## RIPK1 (Receptor-interacting serine/threonine-protein kinase 1) in Homo sapiens (entries 1 to 290 of 581)

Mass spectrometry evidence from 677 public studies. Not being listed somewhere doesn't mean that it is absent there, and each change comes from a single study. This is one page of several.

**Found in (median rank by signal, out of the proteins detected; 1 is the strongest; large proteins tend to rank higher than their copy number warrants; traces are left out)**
blood serum — no. 310 of 1300 (1 study)
MRC-5 cells — no. 760 of 5900 (1 study)
MRC-5 cells (Homo sapiens with Simian adenovirus Y25 with Severe acute respiratory syndrome coronavirus 2) — no. 800 of 5900 (1 study)
SW620 cells — no. 890 of 6800 (3 studies, 760 to 3200)
SK-MEL-147 cells — no. 1100 of 8000 (1 study)
NCI-H1975 cells — no. 1100 of 7900 (1 study)
anterior lens capsule — no. 930 of 5500 (1 study)
KM12SM cells — no. 1100 of 6700 (1 study)
KM12C cells — no. 1100 of 6800 (1 study)
soleus muscle — no. 1100 of 5800 (1 study)
renal proximal tubular epithelial cells (Homo sapiens with BK polyomavirus) — no. 1300 of 7500 (1 study)
mesangial cells — no. 1300 of 6800 (1 study)
renal proximal tubular epithelial cells — no. 1400 of 7500 (1 study)
BLM cells — no. 1400 of 7700 (1 study)
NCI-H1568 cells — no. 1400 of 7200 (1 study)
MEL202 R625G-DEG cells — no. 1500 of 7900 (1 study)
fibroblasts (Homo sapiens with human cytomegalovirus) — no. 1400 of 6600 (1 study)
pleura — no. 1300 of 5500 (1 study)
fibroblasts (Homo sapiens with Murine respirovirus) — no. 1500 of 7300 (1 study)
hESC-derived organoids — no. 1500 of 7200 (1 study)
HEL cells — no. 1400 of 5500 (1 study)
tear fluid — no. 1000 of 3100 (3 studies, 970 to 1100)
mammary epithelial and breast cancer cell lines — no. 1200 of 4300 (1 study)
HFFF-TERT fibroblasts (Homo sapiens with Vaccinia virus) — no. 1600 of 6900 (2 studies, 1100 to 2100)
urothelial cells (Homo sapiens with BK polyomavirus) — no. 1700 of 7500 (1 study)
HFFF-TERT fibroblasts (Homo sapiens with human cytomegalovirus) — no. 1400 of 5800 (1 study)
HFFF-TERT fibroblasts — no. 1600 of 6900 (2 studies, 1100 to 2100)
OCI-Ly1 cells — no. 1700 of 7900 (1 study)
HFFF2 cells — no. 1600 of 6700 (1 study)
THP-1 macrophages (Homo sapiens with Vaccinia virus) — no. 1700 of 7200 (1 study)
urothelial cells — no. 1700 of 7500 (1 study)
blood platelets — no. 1200 of 3700 (2 studies, 690 to 1800)
H9 embryonic stem cells — no. 1400 of 4600 (1 study)
SCC13 cells — no. 1400 of 4400 (1 study)
A-498 cells — no. 1800 of 7400 (1 study)
HUVEC-CS cells — no. 1600 of 5900 (1 study)
head and neck squamous cell carcinoma tumor — no. 2000 of 9200 (1 study)
bronchoalveolar lavage fluid — no. 1400 of 4600 (1 study)
SKOV3-IP1 cells — no. 1700 of 6300 (1 study)
cancer-associated fibroblasts — no. 1800 of 6700 (2 studies, 1700 to 1900)
GP2d cells — no. 1700 of 6200 (1 study)
LS180 cells — no. 2300 of 11000 (1 study)
TIG-3 cells — no. 1800 of 6700 (1 study)
HFFF-TERT fibroblasts (Homo sapiens with Human betaherpesvirus 5) — no. 1900 of 7000 (2 studies, 1600 to 2100)
LM2 cells — no. 1900 of 7400 (1 study)
lentoid bodies — no. 2100 of 8700 (1 study)
colorectal cancer organoids — no. 1800 of 6200 (3 studies, 1600 to 2800)
HLE-B3 cells — no. 1600 of 4600 (1 study)
fibroblasts — no. 1900 of 6800 (5 studies, 900 to 3500)
WM239A cells — no. 2000 of 7200 (1 study)
BJ-5ta cells — no. 1900 of 6400 (1 study)
BT-549 cells — no. 2000 of 7000 (3 studies, 1200 to 2500)
Ewing sarcoma cells — no. 2000 of 7300 (1 study)
MKN45 cells — no. 1200 of 2400 (1 study)
SNU-C5 cells (Homo sapiens with Escherichia coli) — no. 2300 of 9100 (1 study)
H1299 cells — no. 2100 of 7500 (2 studies, 1800 to 2400)
RCC4 cells — no. 1900 of 6300 (1 study)
GAMG cells — no. 2000 of 7000 (2 studies, 2000 to 2100)
synovial membrane — no. 2000 of 7000 (1 study)
kidney tubular epithelial cells — no. 2300 of 9200 (1 study)
1321N1 cells — no. 2500 of 11000 (1 study)
peripheral blood mononuclear cells — no. 1900 of 6300 (3 studies, 1900 to 3200)
SK-MEL-28 cells — no. 2600 of 11000 (1 study)
memory T cells — no. 1800 of 5500 (1 study)
SNU-423 cells — no. 2000 of 6600 (1 study)
pericytes — no. 2000 of 6500 (1 study)
OV81.2 cells — no. 2100 of 7200 (1 study)
iPSC-derived midbrain progenitor cells — no. 2100 of 6700 (1 study)
SNU-C5 cells — no. 2300 of 8000 (1 study)
K029A cells — no. 2100 of 6600 (1 study)
SaOS-2 cells — no. 1900 of 5400 (2 studies, 1500 to 2300)
liver sinusoidal endothelial cells — no. 2100 of 6800 (1 study)
mammary xenograft tumor (Homo sapiens with Mus musculus) — no. 2300 of 8100 (1 study)
iPSC-derived microglia — no. 2100 of 6700 (2 studies, 1600 to 2700)
mesenchymal stem cells — no. 2100 of 6300 (3 studies, 2000 to 2300)
naive T cells — no. 1900 of 5400 (1 study)
luminal progenitor cells — no. 2000 of 5800 (1 study)
pericytes (Homo sapiens with Human immunodeficiency virus 1 with Severe acute respiratory syndrome coronavirus 2) — no. 2200 of 6500 (1 study)
MCF7 and T47D cells — no. 2300 of 7400 (1 study)
Merkel cell carcinoma xenograft tumor (Homo sapiens with Mus musculus) — no. 2800 of 11000 (1 study)
DKFZ-BT66 cells — no. 2000 of 5700 (1 study)
HFE145 cells — no. 1300 of 2400 (1 study)
pericytes (Homo sapiens with Severe acute respiratory syndrome coronavirus 2) — no. 2200 of 6500 (1 study)
RPE1 cells — no. 1900 of 5100 (2 studies, 1600 to 2300)
K562 cells — no. 2100 of 6200 (19 studies, middle half 1900 to 2800)
TEX cells — no. 2200 of 6800 (1 study)
glioblastoma cells — no. 2300 of 7200 (3 studies, 2100 to 3900)
Panc-1 cells — no. 2200 of 6200 (6 studies, 1500 to 3100)
RERF-LC-KJ cells — no. 1600 of 3300 (1 study)
MDA-MB-468 cells — no. 2300 of 6700 (3 studies, 2200 to 2700)
COR-L24 cells — no. 2600 of 8500 (1 study)
iPSC-derived macrophages — no. 2400 of 7200 (2 studies, 1600 to 3100)
foreskin fibroblasts — no. 2400 of 7200 (1 study)
SK-HEP-1 cells — no. 1700 of 3600 (1 study)
cancer cell lines — no. 2400 of 6900 (2 studies, 2100 to 2600)
glioblastoma stem cells — no. 1700 of 3400 (1 study)
AGS cells — no. 2100 of 5300 (3 studies, 2000 to 2300)
iPSC-derived astrocytes (Homo sapiens with JC polyomavirus) — no. 2500 of 7600 (1 study)
fibroblasts (Homo sapiens with Human betaherpesvirus 5) — no. 2400 of 6900 (1 study)
urothelial tumoroids — no. 1800 of 3800 (1 study)
pancreatic stellate cells — no. 1900 of 4200 (1 study)
placenta barrier model — no. 2400 of 7000 (1 study)
CD34+ hematopoietic stem/progenitor cells — no. 2400 of 7000 (1 study)
QH cells — no. 1700 of 3500 (1 study)
HPAC cells — no. 2300 of 6100 (1 study)
lymphoma cell lines — no. 2800 of 9100 (1 study)
triple-negative breast cancer cells — no. 1400 of 2300 (1 study)
OVCAR-8 cells — no. 2300 of 6300 (2 studies, 1300 to 3400)
HFFF2 cells (Homo sapiens with Human betaherpesvirus 5) — no. 2400 of 6800 (1 study)
coronary artery smooth muscle cells — no. 1900 of 4000 (1 study)
GSC456 glioblastoma stem cells — no. 2500 of 7000 (1 study)
sperm — no. 2400 of 6800 (2 studies, 1800 to 3000)
JJN-3 cells — no. 2700 of 8400 (1 study)
lung microvascular endothelial cells — no. 2000 of 4600 (1 study)
rectal cancer — no. 1900 of 4000 (1 study)
cultured breast cell line — no. 2500 of 6900 (1 study)
OKF6/TERT1 cells — no. 1900 of 4100 (1 study)
Ishikawa cells — no. 2500 of 6800 (1 study)
bone marrow plasma cells — no. 2000 of 4400 (2 studies, 1800 to 2100)
hTERT RPE-1 cells — no. 2600 of 7800 (2 studies, 2400 to 2900)
mature monocyte-derived dendritic cells (Homo sapiens with human herpesvirus 2) — no. 1900 of 3800 (1 study)
H441 cells — no. 2600 of 7700 (2 studies, 2600 to 2700)
THP-1 macrophages — no. 2200 of 5500 (3 studies, 1400 to 3800)
HFF-1 cells — no. 2600 of 7200 (2 studies, 2500 to 2600)
patient-derived tumoroids — no. 2400 of 6600 (1 study)
endometrium — no. 1900 of 4000 (1 study)
Panc 10.05 cells — no. 2200 of 5500 (1 study)
T cells — no. 2000 of 4200 (4 studies, 1500 to 2500)
intestinal epithelial cell monolayers — no. 2200 of 5500 (1 study)
T24 cells — no. 2700 of 7700 (2 studies, 2000 to 3400)
HFF-1 cells (Homo sapiens with Human betaherpesvirus 5) — no. 2200 of 5100 (1 study)
A549 cells (Homo sapiens with Influenza A virus) — no. 2800 of 8600 (3 studies, 1500 to 6000)
kidney — no. 2400 of 6400 (1 study)
dermal microvascular endothelial cells — no. 2500 of 6700 (2 studies, 2200 to 2800)
pancreatic β-like cell spheroids — no. 1500 of 2400 (1 study)
Hep3B2.1-7 cells — no. 2500 of 6600 (1 study)
MDA-MB-231 cells — no. 2200 of 5100 (27 studies, middle half 1900 to 2600)
MFM223 and MDA-MB-231 cells — no. 2600 of 6900 (1 study)
mature monocyte-derived dendritic cells — no. 1900 of 3800 (1 study)
MDA-MB-231-LM2 cells — no. 2300 of 5600 (1 study)
mature monocyte-derived dendritic cells (Homo sapiens with human herpesvirus 1) — no. 1900 of 3800 (1 study)
choroid plexus organoids — no. 2500 of 6300 (1 study)
platelets — no. 1900 of 3500 (4 studies, 1600 to 1900)
1BR3-hTERT cells — no. 2700 of 7400 (1 study)
Huh7 cells (Homo sapiens with MERS coronavirus) — no. 2600 of 6900 (1 study)
RKO cells — no. 2600 of 7000 (5 studies, 2400 to 3300)
DKFZ-BT40 cells — no. 2400 of 5600 (1 study)
DAOY cells — no. 2400 of 5900 (2 studies, 2300 to 2600)
cultured cancer cells — no. 2900 of 8300 (1 study)
AsPC-1 cells — no. 2300 of 5300 (2 studies)
U2OS cells — no. 2600 of 6700 (11 studies, middle half 2100 to 3000)
intestinal organoid monolayers (Homo sapiens with microbial community) — no. 2500 of 6300 (1 study)
bronchial epithelial cells (Homo sapiens with Severe acute respiratory syndrome-related coronavirus) — no. 2400 of 5400 (1 study)
AC16 cells — no. 2600 of 6500 (2 studies, 2000 to 3200)
blood neutrophils — no. 2100 of 4000 (6 studies, 1100 to 2700)
KBM-7 cells — no. 2800 of 7500 (1 study)
EGI-1 cells — no. 2500 of 5800 (1 study)
NB1 cells — no. 3000 of 8300 (2 studies, 2700 to 3200)
melanoma — no. 2800 of 7400 (2 studies, 2000 to 3700)
SeAx cells — no. 1900 of 3500 (1 study)
NALM-6 cells — no. 3000 of 8100 (1 study)
T47D cells — no. 2500 of 5600 (5 studies, 1700 to 3000)
dermal lymphatic endothelial cells — no. 2300 of 4600 (1 study)
HaCaT cells — no. 3000 of 8400 (3 studies, 2800 to 3100)
DLD-1 cells — no. 2900 of 7800 (4 studies, 2700 to 3200)
AML cells — no. 2500 of 5800 (4 studies, 1200 to 3200)
HT-29 cells — no. 3000 of 8300 (4 studies, 2400 to 3800)
Tig120 fibroblasts — no. 2000 of 3500 (1 study)
low-density neutrophils — no. 1900 of 3200 (1 study)
CD4+CCR6+ T cells — no. 2400 of 5000 (1 study)
bronchial epithelial cells (Homo sapiens with Severe acute respiratory syndrome coronavirus 2) — no. 2400 of 5400 (1 study)
LX-2 cells — no. 2900 of 7300 (2 studies, 2600 to 3200)
organotypic epidermis — no. 2700 of 6700 (1 study)
glioma stem cells — no. 2800 of 7000 (3 studies, 2100 to 3000)
Flp-In 293 cells — no. 2900 of 7700 (1 study)
DU145 cells — no. 2600 of 6200 (2 studies, 2300 to 3000)
cytotrophoblast progenitor cells — no. 1800 of 2900 (1 study)
SCaBER cells — no. 2500 of 5400 (1 study)
monocyte-derived mature dendritic cells (Homo sapiens with Human alphaherpesvirus 1) — no. 2100 of 3900 (1 study)
dental pulp stem cells — no. 2200 of 4400 (1 study)
colorectal tumor — no. 3100 of 8000 (2 studies, 2500 to 3600)
neutrophils — no. 1900 of 3200 (3 studies, 1800 to 2100)
synovial fibroblasts — no. 2600 of 6000 (1 study)
skin fibroblasts — no. 2300 of 4500 (5 studies, 220 to 6200)
UT-7 cells — no. 2600 of 5900 (1 study)
SK-OV-3 cells — no. 2400 of 4800 (3 studies, 1600 to 2900)
MOLT-4 cells — no. 2600 of 5600 (2 studies, 2000 to 3100)
MCF-7 cells — no. 2800 of 6700 (16 studies, middle half 2300 to 3400)
SW480 cells — no. 3000 of 7400 (6 studies, 840 to 3600)
trophectoderm stem cells — no. 1900 of 3000 (1 study)
U-87 MG cells — no. 3100 of 7900 (2 studies, 2700 to 3500)
urothelial tumor cells — no. 2100 of 3700 (1 study)
ARPE-19 cells — no. 2800 of 6600 (2 studies, 2300 to 3400)
embryoid bodies — no. 2900 of 7200 (1 study)
enteroids — no. 2800 of 6300 (1 study)
NCI-H660 cells — no. 3400 of 9500 (1 study)
prostate tumor orthograft (Homo sapiens with Mus musculus) — no. 1900 of 3000 (1 study)
TT cells — no. 3200 of 8100 (1 study)
colon cancer cells — no. 2800 of 6100 (1 study)
pancreatic cancer cells — no. 2800 of 6300 (3 studies, 1700 to 4700)
OE33 cells — no. 2100 of 3700 (1 study)
CD8+ T cells — no. 1900 of 2900 (1 study)
SNU-387 cells — no. 2800 of 6300 (2 studies, 2200 to 3400)
cholangiocytes — no. 3100 of 7500 (1 study)
iPSC-derived astrocytes — no. 2900 of 6900 (3 studies, 2000 to 3600)
microglia — no. 3000 of 7200 (1 study)
bronchial epithelial cells — no. 2400 of 4600 (2 studies)
UPMD2 cells — no. 2000 of 3200 (1 study)
U251 cells — no. 2900 of 6600 (2 studies, 2500 to 3400)
22Rv1 cells — no. 3000 of 7000 (2 studies, 2300 to 3700)
MIA PaCa-2 cells — no. 2800 of 6100 (9 studies, middle half 2400 to 3000)
iPSC-derived myoblasts — no. 2700 of 5700 (1 study)
UM-UC-3 cells — no. 2300 of 4100 (2 studies, 1900 to 2700)
primary hepatocytes — no. 2600 of 5400 (2 studies, 2500 to 2800)
esophagus — no. 2800 of 5900 (2 studies, 2600 to 2900)
bone marrow mesenchymal stem cells — no. 3000 of 7100 (1 study)
HCT116 cells — no. 2900 of 6700 (18 studies, middle half 2300 to 3800)
dermal fibroblasts — no. 2700 of 5700 (8 studies, middle half 2600 to 3000)
monocyte-derived macrophages — no. 2700 of 5700 (4 studies, 1900 to 3100)
HAP1 cells — no. 3100 of 7200 (8 studies, middle half 2800 to 3300)
PC-3 cells — no. 3100 of 7200 (6 studies, 2300 to 3600)
skeletal muscle myotubes — no. 2100 of 3300 (1 study)
podocytes — no. 2000 of 2900 (1 study)
bone marrow mesenchymal progenitor cells — no. 2100 of 3500 (1 study)
prostate cancer organoids — no. 3100 of 7100 (1 study)
RC-K8 cells — no. 3200 of 7800 (1 study)
KG-1a cells — no. 2800 of 6000 (1 study)
LOUCY cells — no. 2200 of 3600 (1 study)
giant cell tumor of bone cells — no. 3100 of 7000 (1 study)
osteoblasts — no. 3100 of 7100 (1 study)
HaCaT cells (Homo sapiens with Human alphaherpesvirus 1) — no. 2800 of 5800 (1 study)
HT-1080 cells — no. 3400 of 8500 (2 studies)
HPNE cells — no. 2600 of 4900 (1 study)
oral squamous cell carcinoma — no. 2500 of 4600 (1 study)
KG-1 cells — no. 2900 of 6000 (1 study)
UPMM3 cells — no. 2100 of 3200 (1 study)
metastatic pancreatic ductal adenocarcinoma tumor — no. 3100 of 7000 (1 study)
gingival fibroblasts (Homo sapiens with Human alphaherpesvirus 1) — no. 2700 of 5200 (1 study)
A431 cells — no. 3300 of 8000 (2 studies, 1500 to 5200)
Calu-3 cells (Homo sapiens with Severe acute respiratory syndrome coronavirus 2) — no. 3200 of 7400 (2 studies, 2500 to 3900)
meibomian gland carcinoma cells — no. 2300 of 3800 (1 study)
lung — no. 3500 of 8800 (3 studies, 3200 to 3600)
A549-hACE2 cells — no. 3100 of 6700 (1 study)
peripheral blood leukocytes — no. 2400 of 4100 (1 study)
skin organoid epidermis — no. 3200 of 7100 (1 study)
Kasumi-1 cells — no. 2700 of 5000 (2 studies, 2300 to 3100)
OECM-1 cells — no. 3100 of 6700 (1 study)
A549-hACE2 cells (Homo sapiens with Severe acute respiratory syndrome coronavirus 2) — no. 3100 of 6700 (1 study)
hepatocytes — no. 2600 of 4600 (2 studies, 2500 to 2700)
monocyte-derived mature dendritic cells — no. 2400 of 3900 (1 study)
osteosarcoma cells — no. 3200 of 7100 (1 study)
HMEC-1 cells — no. 2200 of 3300 (1 study)
stem cell-derived cerebral organoids — no. 2800 of 5600 (1 study)
EA.hy926 cells — no. 3400 of 7900 (2 studies, 2500 to 4300)
143B cells — no. 2600 of 4500 (1 study)
HGEK-16 gingival keratinocytes (Homo sapiens with Aggregatibacter aphrophilus) — no. 2200 of 3300 (1 study)
endothelial cells — no. 2500 of 4300 (1 study)
monocyte-derived mature dendritic cells (Homo sapiens with Human alphaherpesvirus 2) — no. 2400 of 3900 (1 study)
kidney cortex — no. 3000 of 6200 (1 study)
tumor-associated macrophages — no. 2600 of 4700 (2 studies, 1100 to 4200)
KGN cells — no. 2500 of 4100 (3 studies, 2400 to 3400)
BxPC-3 cells — no. 2200 of 3400 (2 studies)
liver spheroids — no. 3000 of 5900 (1 study)
HUVEC — no. 3100 of 6500 (5 studies, 2500 to 4100)
valve interstitial cells — no. 3300 of 7600 (1 study)
PeTa cells — no. 2300 of 3700 (1 study)
KM12 cells — no. 2500 of 4300 (1 study)
A549 cells — no. 3200 of 7100 (20 studies, middle half 2900 to 3600)
H460 cells — no. 3100 of 6500 (1 study)
LNCaP AI cells — no. 3200 of 6700 (1 study)
A549 cells (Homo sapiens with Simian adenovirus Y25 with Severe acute respiratory syndrome coronavirus 2) — no. 3100 of 6400 (1 study)
Caco-2 cells (Homo sapiens with Severe acute respiratory syndrome coronavirus 2) — no. 3100 of 6300 (2 studies, 2700 to 3400)
293T cells (Homo sapiens with Severe acute respiratory syndrome coronavirus 2) — no. 3400 of 7600 (1 study)
liver metastasis — no. 3200 of 7000 (1 study)
293T cells — no. 3400 of 7600 (1 study)
MEG-01 cells — no. 3300 of 7300 (2 studies, 3200 to 3500)
SW1990 cells — no. 3300 of 7000 (1 study)
ileum — no. 2300 of 3500 (1 study)
colon mucosa — no. 2800 of 4900 (1 study)
ALL-SIL cells — no. 2300 of 3300 (1 study)
hepatic stellate cells — no. 3200 of 6400 (1 study)
limbal epithelial stem cells — no. 2500 of 4100 (1 study)
skin — no. 2700 of 4700 (5 studies, 2300 to 3100)
ML-2 cells — no. 3000 of 5800 (1 study)
nasal mucosa — no. 2500 of 4000 (1 study)
hematopoietic stem cells — no. 2300 of 3500 (1 study)
pancreatic duct-like organoids — no. 2800 of 5000 (2 studies, 2200 to 3400)
skin-derived mast cells — no. 2500 of 4100 (1 study)
MOLM-13 cells — no. 3500 of 7600 (2 studies, 3300 to 3700)
D283 Med cells — no. 3900 of 9600 (1 study)